== Mitochondrial processing peptidase, beta subunit, putative (Tc00.1047053511181.50) in Trypanosoma cruzi ==

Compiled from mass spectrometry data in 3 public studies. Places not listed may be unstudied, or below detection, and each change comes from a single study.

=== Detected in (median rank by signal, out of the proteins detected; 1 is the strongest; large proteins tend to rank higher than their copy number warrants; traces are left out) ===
  epimastigotes | no. 110 of 7500 (1 study)
  trypomastigotes | no. 130 of 3400 (1 study)
  amastigotes | no. 160 of 4700 (1 study)
  cultured cells | no. 210 of 1900 (1 study)
  cultured cells | no. 660 of 2600 (2 studies, 270 to 1100)
  cultured cells (Trypanosoma cruzi with Rattus norvegicus) | no. 1000 of 3100 (1 study)

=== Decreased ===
  cell-derived trypomastigotes vs epimastigotes — Trypanosoma cruzi Sylvio X10 cell culture-derived trypomastigotes from infected H9-C2 cardiomyocyte cultures vs Trypanosoma cruzi Sylvio X10 epimastigotes from axenic culture — 1.3-fold (n=4)